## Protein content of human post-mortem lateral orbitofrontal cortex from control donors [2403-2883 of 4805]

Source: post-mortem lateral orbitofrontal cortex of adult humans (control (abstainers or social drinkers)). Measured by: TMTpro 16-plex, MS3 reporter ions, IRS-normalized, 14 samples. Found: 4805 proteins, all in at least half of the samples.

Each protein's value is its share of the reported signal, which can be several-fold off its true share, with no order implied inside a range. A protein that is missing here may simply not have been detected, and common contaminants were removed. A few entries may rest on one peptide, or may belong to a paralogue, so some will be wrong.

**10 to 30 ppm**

| Symbol | Protein |
| --- | --- |
| AACS | Acetoacetyl-CoA synthetase |
| ABCB7 | Iron-sulfur clusters transporter ABCB7, mitochondrial |
| ABCF2 | ATP-binding cassette sub-family F member 2 |
| ABHD11 | sn-1-specific diacylglycerol lipase ABHD11 |
| ABHD12 | Lysophosphatidylserine lipase ABHD12 |
| ABHD14B | Putative protein-lysine deacylase ABHD14B |
| ACAD8 | Isobutyryl-CoA dehydrogenase, mitochondrial |
| ACADSB | Short/branched chain specific acyl-CoA dehydrogenase, mitochondrial |
| ACAN | Aggrecan core protein |
| ACBD3 | Golgi resident protein GCP60 |
| ACIN1 | Apoptotic chromatin condensation inducer in the nucleus |
| ACSF2 | Medium-chain acyl-CoA ligase ACSF2, mitochondrial |
| ACSL1 | Long-chain-fatty-acid--CoA ligase 1 |
| ACSL4 | Long-chain-fatty-acid--CoA ligase 4 |
| ACTL6B | Actin-like protein 6B |
| ACY1 | Aminoacylase-1 |
| ADISSP | Adipose-secreted signaling protein |
| AGAP1 | Arf-GAP with GTPase, ANK repeat and PH domain-containing protein 1 |
| AGFG1 | Arf-GAP domain and FG repeat-containing protein 1 |
| AGPAT1 | 1-acyl-sn-glycerol-3-phosphate acyltransferase alpha |
| AGT | Angiotensinogen |
| AJM1 | Apical junction component 1 homolog |
| AKT3 | RAC-gamma serine/threonine-protein kinase |
| ALG1 | Chitobiosyldiphosphodolichol beta-mannosyltransferase |
| AMER2 | APC membrane recruitment protein 2 |
| ANK1 | Ankyrin-1 |
| ANO10 | Anoctamin-10 |
| ANP32B | Acidic leucine-rich nuclear phosphoprotein 32 family member B |
| AP1S1 | AP-1 complex subunit sigma-1A |
| AP3M1 | AP-3 complex subunit mu-1 |
| APBB1 | Amyloid beta precursor protein binding family B member 1 |
| APLP2 | Amyloid beta precursor like protein 2 |
| APOC3 | Apolipoprotein C-III |
| APOOL | MICOS complex subunit MIC27 |
| APPL2 | DCC-interacting protein 13-beta |
| ARFGAP2 | ADP-ribosylation factor GTPase-activating protein 2 |
| ARFIP2 | Arfaptin-2 |
| ARHGAP23 | Rho GTPase-activating protein 23 |
| ARHGAP39 | Rho GTPase-activating protein 39 |
| ARHGAP5 | Rho GTPase-activating protein 5 |
| ARHGEF9 | Rho guanine nucleotide exchange factor 9 |
| ARIH1 | E3 ubiquitin-protein ligase ARIH1 |
| ARL6 | ADP-ribosylation factor-like protein 6 |
| ARMC1 | Armadillo repeat-containing protein 1 |
| ARMC8 | Armadillo repeat-containing protein 8 |
| ASMTL | Probable bifunctional dTTP/UTP pyrophosphatase/methyltransferase protein |
| ASPA | Aspartoacylase |
| ATG4B | Cysteine protease ATG4B |
| ATL2 | Atlastin-2 |
| ATP13A1 | Endoplasmic reticulum transmembrane helix translocase |
| ATP2C1 | Calcium-transporting ATPase type 2C member 1 |
| B2M | Beta-2-microglobulin |
| B4GAT1 | Beta-1,4-glucuronyltransferase 1 |
| BABAM2 | BRISC and BRCA1-A complex member 2 |
| BAG6 | Large proline-rich protein BAG6 |
| BCAM | Basal cell adhesion molecule |
| BCLAF1 | Bcl-2-associated transcription factor 1 |
| BCR | Breakpoint cluster region protein |
| BRI3BP | BRI3-binding protein |
| BROX | BRO1 domain-containing protein BROX |
| C4BPA | C4b-binding protein alpha chain |
| CABP1 | Calcium-binding protein 1 |
| CALCOCO1 | Calcium-binding and coiled-coil domain-containing protein 1 |
| CAMSAP1 | Calmodulin-regulated spectrin-associated protein 1 |
| CARHSP1 | Calcium-regulated heat-stable protein 1 |
| CARMIL1 | F-actin-uncapping protein LRRC16A |
| CARNS1 | Carnosine synthase 1 |
| CAV1 | Caveolin-1 |
| CBR3 | Carbonyl reductase [NADPH] 3 |
| CBS | Cystathionine beta-synthase |
| CBX1 | Chromobox protein homolog 1 |
| CBX5 | Chromobox protein homolog 5 |
| CC2D1A | Coiled-coil and C2 domain-containing protein 1A |
| CCDC124 | Coiled-coil domain-containing protein 124 |
| CCDC25 | Coiled-coil domain-containing protein 25 |
| CCDC88A | Girdin |
| CCDC90B | Coiled-coil domain-containing protein 90B, mitochondrial |
| CCDC93 | Coiled-coil domain-containing protein 93 |
| CCSAP | Centriole, cilia and spindle-associated protein |
| CCZ1B | Vacuolar fusion protein CCZ1 homolog B |
| CD55 | Complement decay-accelerating factor |
| CDC42BPA | Serine/threonine-protein kinase MRCK alpha |
| CDC42EP4 | Cdc42 effector protein 4 |
| CDH11 | Cadherin-11 |
| CFH | Complement factor H |
| CHCHD4 | Mitochondrial intermembrane space import and assembly protein 40 |
| CHMP1B | Charged multivesicular body protein 1b |
| CHMP3 | Charged multivesicular body protein 3 |
| CISD3 | CDGSH iron-sulfur domain-containing protein 3, mitochondrial |
| CLDN10 | Claudin-10 |
| CLPP | ATP-dependent Clp protease proteolytic subunit, mitochondrial |
| CLPTM1 | Putative lipid scramblase CLPTM1 |
| CLUH | Clustered mitochondria protein homolog |
| CLVS1 | Clavesin-1 |
| CLVS2 | Clavesin-2 |
| CLYBL | Citramalyl-CoA lyase, mitochondrial |
| CMC1 | COX assembly mitochondrial protein homolog |
| CNOT1 | CCR4-NOT transcription complex subunit 1 |
| CNPY2 | Protein canopy homolog 2 |
| CNTRL | Centriolin |
| COASY | Bifunctional coenzyme A synthase |
| COL1A2 | Collagen alpha-2(I) chain |
| COL4A2 | Collagen alpha-2(IV) chain |
| COL6A2 | Collagen alpha-2(VI) chain |
| COMMD3 | COMM domain-containing protein 3 |
| COQ5 | 2-methoxy-6-polyprenyl-1,4-benzoquinol methylase, mitochondrial |
| COQ6 | Ubiquinone biosynthesis monooxygenase COQ6, mitochondrial |
| COX17 | Cytochrome c oxidase copper chaperone |
| COX20 | Cytochrome c oxidase assembly protein COX20, mitochondrial |
| CPLX3 | Complexin-3 |
| CPNE1 | Copine-1 |
| CPNE2 | Copine-2 |
| CPNE7 | Copine-7 |
| CPSF7 | Cleavage and polyadenylation specificity factor subunit 7 |
| CRBN | Protein cereblon |
| CRIP1 | Cysteine-rich protein 1 |
| CYB5A | Cytochrome b5 |
| CYFIP1 | Cytoplasmic FMR1-interacting protein 1 |
| D2HGDH | D-2-hydroxyglutarate dehydrogenase, mitochondrial |
| DARS2 | Aspartate--tRNA ligase, mitochondrial |
| DDAH2 | Putative hydrolase DDAH2 |
| DDX46 | Probable ATP-dependent RNA helicase DDX46 |
| DHRS7 | Dehydrogenase/reductase SDR family member 7 |
| DHX30 | ATP-dependent RNA helicase DHX30 |
| DIAPH1 | Protein diaphanous homolog 1 |
| DIP2B | Disco-interacting protein 2 homolog B |
| DNAJB11 | DnaJ homolog subfamily B member 11 |
| DNAJC13 | DnaJ homolog subfamily C member 13 |
| DNAJC8 | DnaJ homolog subfamily C member 8 |
| DRG1 | Developmentally-regulated GTP-binding protein 1 |
| ECPAS | Proteasome adapter and scaffold protein ECM29 |
| EGLN1 | Egl nine homolog 1 |
| EHD2 | EH domain-containing protein 2 |
| EIF2B1 | Translation initiation factor eIF2B subunit alpha |
| EIF3D | Eukaryotic translation initiation factor 3 subunit D |
| EIF3E | Eukaryotic translation initiation factor 3 subunit E |
| EIF3G | Eukaryotic translation initiation factor 3 subunit G |
| EIF3K | Eukaryotic translation initiation factor 3 subunit K |
| EIF5B | Eukaryotic translation initiation factor 5B |
| EMC1 | ER membrane protein complex subunit 1 |
| EMC3 | ER membrane protein complex subunit 3 |
| EMC8 | ER membrane protein complex subunit 8 |
| EMD | Emerin |
| EML2 | Echinoderm microtubule-associated protein-like 2 |
| EPHB2 | Ephrin type-B receptor 2 |
| EPHX2 | Bifunctional epoxide hydrolase 2 |
| ERLEC1 | Endoplasmic reticulum lectin 1 |
| ESCO1 | N-acetyltransferase ESCO1 |
| EVL | Ena/VASP-like protein |
| EXOC6B | Exocyst complex component 6B |
| FAF1 | FAS-associated factor 1 |
| FAM114A2 | Protein FAM114A2 |
| FAM162A | Protein FAM162A |
| FAM169A | Soluble lamin-associated protein of 75 kDa |
| FAM210A | Protein FAM210A |
| FAM241B | Protein FAM241B |
| FAM98B | Protein FAM98B |
| FDX2 | Ferredoxin-2, mitochondrial |
| FIS1 | Mitochondrial fission 1 protein |
| FMN2 | Formin-2 |
| FMR1 | Fragile X messenger ribonucleoprotein 1 |
| FRY | Protein furry homolog |
| FUBP1 | Far upstream element-binding protein 1 |
| FUNDC2 | FUN14 domain-containing protein 2 |
| GADD45GIP1 | Large ribosomal subunit protein mL64 |
| GALK1 | Galactokinase |
| GBE1 | 1,4-alpha-glucan-branching enzyme |
| GFOD1 | Glucose-fructose oxidoreductase domain-containing protein 1 |
| GFPT2 | Glutamine--fructose-6-phosphate aminotransferase [isomerizing] 2 |
| GFRA2 | GDNF family receptor alpha-2 |
| GGA1 | ADP-ribosylation factor-binding protein GGA1 |
| GID8 | Glucose-induced degradation protein 8 homolog |
| GIPC1 | PDZ domain-containing protein GIPC1 |
| GLS2 | Glutaminase liver isoform, mitochondrial |
| GM2A | Ganglioside GM2 activator |
| GMDS | GDP-mannose 4,6 dehydratase |
| GNAI3 | Guanine nucleotide-binding protein G(i) subunit alpha-3 |
| GOLGA3 | Golgin subfamily A member 3 |
| GOPC | Golgi-associated PDZ and coiled-coil motif-containing protein |
| GPSM1 | G-protein-signaling modulator 1 |
| GRK2 | Beta-adrenergic receptor kinase 1 |
| GYG1 | Glycogenin-1 |
| HABP4 | Intracellular hyaluronan-binding protein 4 |
| HCN1 | Potassium/sodium hyperpolarization-activated cyclic nucleotide-gated channel 1 |
| HDAC2 | Histone deacetylase 2 |
| HEBP2 | Heme-binding protein 2 |
| HECTD4 | Probable E3 ubiquitin-protein ligase HECTD4 |
| HMGCL | Hydroxymethylglutaryl-CoA lyase, mitochondrial |
| HMGN1 | Non-histone chromosomal protein HMG-14 |
| HNRNPA0 | Heterogeneous nuclear ribonucleoprotein A0 |
| HNRNPLL | Heterogeneous nuclear ribonucleoprotein L-like |
| HNRNPUL1 | Heterogeneous nuclear ribonucleoprotein U-like protein 1 |
| HOMER2 | Homer protein homolog 2 |
| HOPX | Homeodomain-only protein |
| HSBP1 | Heat shock factor-binding protein 1 |
| HSD17B8 | (3R)-3-hydroxyacyl-CoA dehydrogenase |
| HTRA2 | Serine protease HTRA2, mitochondrial |
| IBA57 | Iron-sulfur cluster assembly factor IBA57, mitochondrial |
| IFIT3 | Interferon-induced protein with tetratricopeptide repeats 3 |
| IFT25 | Intraflagellar transport protein 25 homolog |
| IGLC2 | Immunoglobulin lambda constant 2 |
| ILKAP | Integrin-linked kinase-associated serine/threonine phosphatase 2C |
| ILVBL | 2-hydroxyacyl-CoA lyase 2 |
| INPP4B | Inositol polyphosphate 4-phosphatase type II |
| IQGAP1 | Ras GTPase-activating-like protein IQGAP1 |
| ISYNA1 | Inositol-3-phosphate synthase 1 |
| ITPK1 | Inositol-tetrakisphosphate 1-kinase |
| JAKMIP1 | Janus kinase and microtubule-interacting protein 1 |
| JAM2 | Junctional adhesion molecule B |
| JPT1 | Jupiter microtubule associated homolog 1 |
| KALRN | Kalirin |
| KATNB1 | Katanin p80 WD40 repeat-containing subunit B1 |
| KCNIP4 | Kv channel-interacting protein 4 |
| KHDRBS1 | KH domain-containing, RNA-binding, signal transduction-associated protein 1 |
| KIAA1549 | UPF0606 protein KIAA1549 |
| KIF5A | Kinesin heavy chain isoform 5A |
| KIFAP3 | Kinesin-associated protein 3 |
| KNG1 | Kininogen-1 |
| L2HGDH | L-2-hydroxyglutarate dehydrogenase, mitochondrial |
| LACTB | Serine beta-lactamase-like protein LACTB, mitochondrial |
| LAMTOR1 | Ragulator complex protein LAMTOR1 |
| LCMT1 | Leucine carboxyl methyltransferase 1 |
| LIMK1 | LIM domain kinase 1 |
| LIN7C | Protein lin-7 homolog C |
| LNPEP | Leucyl-cystinyl aminopeptidase |
| LRRC8A | Volume-regulated anion channel subunit LRRC8A |
| LSM12 | Protein LSM12 |
| LSM2 | U6 snRNA-associated Sm-like protein LSm2 |
| LUC7L2 | Putative RNA-binding protein Luc7-like 2 |
| LUZP1 | Leucine zipper protein 1 |
| LYPLA1 | Acyl-protein thioesterase 1 |
| LYRM4 | LYR motif-containing protein 4 |
| LZTS1 | Leucine zipper putative tumor suppressor 1 |
| LZTS3 | Leucine zipper putative tumor suppressor 3 |
| MACROD1 | ADP-ribose glycohydrolase MACROD1 |
| MACROD2 | ADP-ribose glycohydrolase MACROD2 |
| MAGI3 | Membrane-associated guanylate kinase, WW and PDZ domain-containing protein 3 |
| MAIP1 | m-AAA protease-interacting protein 1, mitochondrial |
| MAN2C1 | Alpha-mannosidase 2C1 |
| MAP1LC3B2 | Microtubule-associated protein 1 light chain 3 beta 2 |
| MAP2K6 | Dual specificity mitogen-activated protein kinase kinase 6 |
| MBNL1 | Muscleblind-like protein 1 |
| MBOAT7 | Membrane-bound acylglycerophosphatidylinositol O-acyltransferase MBOAT7 |
| MCRIP1 | Mapk-regulated corepressor-interacting protein 1 |
| MFF | Mitochondrial fission factor |
| MGST1 | Microsomal glutathione S-transferase 1 |
| Mgu | Uroporphyrinogen-III synthase |
| MIEN1 | Migration and invasion enhancer 1 |
| MIX23 | Protein MIX23 |
| MOB1B | MOB kinase activator 1B |
| MPV17 | Mitochondrial inner membrane protein Mpv17 |
| MRE11 | Double-strand break repair protein MRE11 |
| MRPL1 | Large ribosomal subunit protein uL1m |
| MRPL11 | Large ribosomal subunit protein uL11m |
| MRPS22 | Small ribosomal subunit protein mS22 |
| MRPS27 | Small ribosomal subunit protein mS27 |
| MRPS28 | Small ribosomal subunit protein bS1m |
| MRPS9 | Small ribosomal subunit protein uS9m |
| MRTFB | Myocardin-related transcription factor B |
| MTMR9 | Myotubularin-related protein 9 |
| MYCBP2 | E3 ubiquitin-protein ligase MYCBP2 |
| MYO1C | Unconventional myosin-Ic |
| MYO1D | Unconventional myosin-Id |
| NAA15 | N-alpha-acetyltransferase 15, NatA auxiliary subunit |
| NBAS | NBAS subunit of NRZ tethering complex |
| NCSTN | Nicastrin |
| NDUFAF3 | NADH dehydrogenase [ubiquinone] 1 alpha subcomplex assembly factor 3 |
| NELL2 | Protein kinase C-binding protein NELL2 |
| NEO1 | Neogenin |
| NHERF2 | Na(+)/H(+) exchange regulatory cofactor NHE-RF2 |
| NISCH | Nischarin |
| NLGN2 | Neuroligin-2 |
| NOP58 | Nucleolar protein 58 |
| NQO1 | NAD(P)H dehydrogenase [quinone] 1 |
| NQO2 | Ribosyldihydronicotinamide dehydrogenase [quinone] |
| NRBP2 | Nuclear receptor-binding protein 2 |
| NT5C | 5'(3')-deoxyribonucleotidase, cytosolic type |
| NT5DC1 | 5'-nucleotidase domain-containing protein 1 |
| NT5E | 5'-nucleotidase |
| NUDT14 | Uridine diphosphate glucose pyrophosphatase NUDT14 |
| NUDT16 | U8 snoRNA-decapping enzyme |
| NUDT9 | ADP-ribose pyrophosphatase, mitochondrial |
| NUP93 | Nuclear pore complex protein Nup93 |
| OCRL | Inositol polyphosphate 5-phosphatase OCRL |
| OLFM3 | Noelin-3 |
| OSBPL2 | Oxysterol-binding protein-related protein 2 |
| OSBPL3 | Oxysterol-binding protein-related protein 3 |
| OSBPL6 | Oxysterol-binding protein-related protein 6 |
| OXA1L | Mitochondrial inner membrane protein OXA1L |
| PAIP1 | Polyadenylate-binding protein-interacting protein 1 |
| PANK2 | Pantothenate kinase 2, mitochondrial |
| PARVA | Alpha-parvin |
| PCK2 | Phosphoenolpyruvate carboxykinase [GTP], mitochondrial |
| PCSK2 | Neuroendocrine convertase 2 |
| PDCD4 | Programmed cell death protein 4 |
| PDE12 | 2',5'-phosphodiesterase 12 |
| PDE1B | Dual specificity calcium/calmodulin-dependent 3',5'-cyclic nucleotide phosphodiesterase 1B |
| PDE1C | Dual specificity calcium/calmodulin-dependent 3',5'-cyclic nucleotide phosphodiesterase 1C |
| PDE4D | 3',5'-cyclic-AMP phosphodiesterase 4D |
| PDP1 | [Pyruvate dehydrogenase [acetyl-transferring]]-phosphatase 1, mitochondrial |
| PEAK1 | Inactive tyrosine-protein kinase PEAK1 |
| PEX11B | Peroxisomal membrane protein 11B |
| PFAS | Phosphoribosylformylglycinamidine synthase |
| PHAF1 | Phagosome assembly factor 1 |
| PIK3R1 | Phosphatidylinositol 3-kinase regulatory subunit alpha |
| PISD | Phosphatidylserine decarboxylase proenzyme, mitochondrial |
| PLAA | Phospholipase A-2-activating protein |
| PLLP | Plasmolipin |
| PLXNB1 | Plexin-B1 |
| PLXND1 | Plexin-D1 |
| PMVK | Phosphomevalonate kinase |
| PNPLA6 | Patatin-like phospholipase domain-containing protein 6 |
| PPP2CB | Serine/threonine-protein phosphatase 2A catalytic subunit beta isoform |
| PPP2R5A | Serine/threonine-protein phosphatase 2A 56 kDa regulatory subunit alpha isoform |
| PPP6R2 | Serine/threonine-protein phosphatase 6 regulatory subunit 2 |
| PRAF2 | PRA1 family protein 2 |
| PRCP | Lysosomal Pro-X carboxypeptidase |
| PRDX4 | Peroxiredoxin-4 |
| PRMT8 | Protein arginine N-methyltransferase 8 |
| PRODH | Proline dehydrogenase 1, mitochondrial |
| PRPSAP1 | Phosphoribosyl pyrophosphate synthase-associated protein 1 |
| PSD2 | PH and SEC7 domain-containing protein 2 |
| PTCD3 | Small ribosomal subunit protein mS39 |
| PTGR3 | Prostaglandin reductase 3 |
| PTN | Pleiotrophin |
| PTPN9 | Tyrosine-protein phosphatase non-receptor type 9 |
| PTPRF | Receptor-type tyrosine-protein phosphatase F |
| PTPRT | Receptor-type tyrosine-protein phosphatase T |
| PUM1 | Pumilio homolog 1 |
| QKI | KH domain-containing RNA-binding protein QKI |
| RAB24 | Ras-related protein Rab-24 |
| RAB3D | Ras-related protein Rab-3D |
| RAB9B | Ras-related protein Rab-9B |
| RABGAP1L | Rab GTPase-activating protein 1-like, isoform 10 |
| RALGAPB | Ral GTPase-activating protein subunit beta |
| RANBP2 | E3 SUMO-protein ligase RanBP2 |
| RAP1A | Ras-related protein Rap-1A |
| RASGRF1 | Ras-specific guanine nucleotide-releasing factor 1 |
| REEP1 | Receptor expression-enhancing protein 1 |
| REPS1 | RalBP1-associated Eps domain-containing protein 1 |
| REPS2 | RalBP1-associated Eps domain-containing protein 2 |
| REXO2 | Oligoribonuclease, mitochondrial |
| RILPL1 | RILP-like protein 1 |
| RIMS3 | Regulating synaptic membrane exocytosis protein 3 |
| RPA3 | Replication protein A 14 kDa subunit |
| RPL22 | Large ribosomal subunit protein eL22 |
| RPL26 | Large ribosomal subunit protein uL24 |
| RPS27 | Small ribosomal subunit protein eS27 |
| RPTOR | Regulatory-associated protein of mTOR |
| RRBP1 | Ribosome-binding protein 1 |
| RTCA | RNA 3'-terminal phosphate cyclase |
| RTN4RL2 | Reticulon-4 receptor-like 2 |
| RUFY2 | RUN and FYVE domain-containing protein 2 |
| RUNDC3A | RUN domain-containing protein 3A |
| SAR1B | Small COPII coat GTPase SAR1B |
| SCAMP3 | Secretory carrier-associated membrane protein 3 |
| SCO2 | Protein SCO2 homolog, mitochondrial |
| SCRN3 | Secernin-3 |
| SDCBP | Syntenin-1 |
| SEC24B | Protein transport protein Sec24B |
| SELENOW | Selenoprotein W |
| SEPTIN10 | Septin-10 |
| SERINC1 | Serine incorporator 1 |
| SERINC3 | Serine incorporator 3 |
| SERPINA3 | Alpha-1-antichymotrypsin |
| SESTD1 | SEC14 domain and spectrin repeat-containing protein 1 |
| SF3A1 | Splicing factor 3A subunit 1 |
| SF3A3 | Splicing factor 3A subunit 3 |
| SF3B6 | Splicing factor 3B subunit 6 |
| SIAE | Sialate O-acetylesterase |
| SIPA1L1 | Signal-induced proliferation-associated 1-like protein 1 |
| SIRT5 | NAD-dependent protein deacylase sirtuin-5, mitochondrial |
| SLC12A6 | Solute carrier family 12 member 6 |
| SLC15A2 | Solute carrier family 15 member 2 |
| SLC24A2 | Sodium/potassium/calcium exchanger 2 |
| SLC25A10 | Mitochondrial dicarboxylate carrier |
| SLC25A13 | Electrogenic aspartate/glutamate antiporter SLC25A13, mitochondrial |
| SLC25A23 | Mitochondrial adenyl nucleotide antiporter SLC25A23 |
| SLC44A1 | Choline transporter-like protein 1 |
| SLC44A2 | Choline transporter-like protein 2 |
| SLIRP | SRA stem-loop-interacting RNA-binding protein, mitochondrial |
| SLMAP | Sarcolemmal membrane-associated protein |
| SMAP | Small acidic protein |
| SMU1 | WD40 repeat-containing protein SMU1 |
| SNAP29 | Synaptosomal-associated protein 29 |
| SNRPC | U1 small nuclear ribonucleoprotein C |
| SNRPE | Small nuclear ribonucleoprotein E |
| SNTB1 | Beta-1-syntrophin |
| SNU13 | NHP2-like protein 1 |
| SORL1 | Sortilin-related receptor |
| SPATA20 | Spermatogenesis-associated protein 20 |
| SPCS3 | Signal peptidase complex subunit 3 |
| SPTA1 | Spectrin alpha chain, erythrocytic 1 |
| SRC | Proto-oncogene tyrosine-protein kinase Src |
| SRM | Spermidine synthase |
| SRP68 | Signal recognition particle subunit SRP68 |
| SRPK2 | SRSF protein kinase 2 |
| SRSF4 | Serine/arginine-rich splicing factor 4 |
| SSR1 | Translocon-associated protein subunit alpha |
| STAM2 | Signal transducing adapter molecule 2 |
| STIM1 | Stromal interaction molecule 1 |
| STK32C | Serine/threonine-protein kinase 32C |
| STK38L | Serine/threonine-protein kinase 38-like |
| STT3B | Dolichyl-diphosphooligosaccharide--protein glycosyltransferase subunit STT3B |
| STX4 | Syntaxin-4 |
| STX8 | Syntaxin-8 |
| SUGP2 | SURP and G-patch domain-containing protein 2 |
| SUMO1 | Small ubiquitin-related modifier 1 |
| SUPV3L1 | ATP-dependent RNA helicase SUPV3L1, mitochondrial |
| SWAP70 | Switch-associated protein 70 |
| SYNM | Synemin |
| TACC1 | Transforming acidic coiled-coil-containing protein 1 |
| TARS3 | Threonine--tRNA ligase 2, cytoplasmic |
| TATDN1 | Deoxyribonuclease TATDN1 |
| TAX1BP1 | Tax1-binding protein 1 |
| TBC1D15 | TBC1 domain family member 15 |
| TBC1D9B | TBC1 domain family member 9B |
| TBK1 | Serine/threonine-protein kinase TBK1 |
| TCEAL6 | Transcription elongation factor A protein-like 6 |
| TECPR2 | Tectonin beta-propeller repeat-containing protein 2 |
| TERF2IP | Telomeric repeat-binding factor 2-interacting protein 1 |
| TESC | Calcineurin B homologous protein 3 |
| TEX15 | Testis-expressed protein 15 |
| TFRC | Transferrin receptor protein 1 |
| TGFBRAP1 | Transforming growth factor-beta receptor-associated protein 1 |
| TIGAR | Fructose-2,6-bisphosphatase TIGAR |
| TMED8 | Protein TMED8 |
| TMEM11 | Transmembrane protein 11, mitochondrial |
| TMEM245 | Transmembrane protein 245 |
| TMEM35A | Novel acetylcholine receptor chaperone |
| TMEM43 | Transmembrane protein 43 |
| TMLHE | Trimethyllysine dioxygenase, mitochondrial |
| TNC | Tenascin |
| TNPO1 | Transportin-1 |
| TNPO3 | Transportin-3 |
| TOMM34 | Mitochondrial import receptor subunit TOM34 |
| TOR1A | Torsin-1A |
| TPBG | Trophoblast glycoprotein |
| TRAPPC10 | Trafficking protein particle complex subunit 10 |
| TRAPPC8 | Trafficking protein particle complex subunit 8 |
| TRIM36 | E3 ubiquitin-protein ligase TRIM36 |
| TRIM9 | E3 ubiquitin-protein ligase TRIM9 |
| TRNT1 | CCA tRNA nucleotidyltransferase 1, mitochondrial |
| TRPV2 | Transient receptor potential cation channel subfamily V member 2 |
| TSC1 | Hamartin |
| TSC2 | Tuberin |
| TSC22D1 | TSC22 domain family protein 1 |
| TSNAX | Translin-associated protein X |
| TTC19 | Tetratricopeptide repeat protein 19, mitochondrial |
| TTC9B | Tetratricopeptide repeat protein 9B |
| TTLL12 | Tubulin--tyrosine ligase-like protein 12 |
| TTN | Titin |
| TUSC2 | Tumor suppressor candidate 2 |
| UBE2D2 | Ubiquitin-conjugating enzyme E2 D2 |
| UBE2D3 | Ubiquitin-conjugating enzyme E2 D3 |
| UBE2Q1 | Ubiquitin-conjugating enzyme E2 Q1 |
| UBFD1 | Ubiquitin domain-containing protein UBFD1 |
| UBQLN1 | Ubiquilin-1 |
| UBXN1 | UBX domain-containing protein 1 |
| UCHL3 | Ubiquitin carboxyl-terminal hydrolase isozyme L3 |
| UROD | Uroporphyrinogen decarboxylase |
| USP10 | Ubiquitin carboxyl-terminal hydrolase 10 |
| USP15 | Ubiquitin carboxyl-terminal hydrolase 15 |
| UTRN | Utrophin |
| VIL1 | Villin-1 |
| VIPAS39 | Spermatogenesis-defective protein 39 homolog |
| VPS16 | Vacuolar protein sorting-associated protein 16 homolog |
| VPS28 | Vacuolar protein sorting-associated protein 28 homolog |
| VPS33B | Vacuolar protein sorting-associated protein 33B |
| VPS36 | Vacuolar protein-sorting-associated protein 36 |
| VPS39 | Vam6/Vps39-like protein |
| VWA8 | von Willebrand factor A domain-containing protein 8 |
| WASHC2A | WASH complex subunit 2A |
| WDR11 | WD repeat-containing protein 11 |
| WDR26 | WD repeat-containing protein 26 |
| WDR77 | Methylosome protein WDR77 |
| WDR82 | WD repeat-containing protein 82 |
| WIPF2 | WAS/WASL-interacting protein family member 2 |
| YARS2 | Tyrosine--tRNA ligase, mitochondrial |
| ZER1 | Protein zer-1 homolog |
| ZFYVE1 | Zinc finger FYVE domain-containing protein 1 |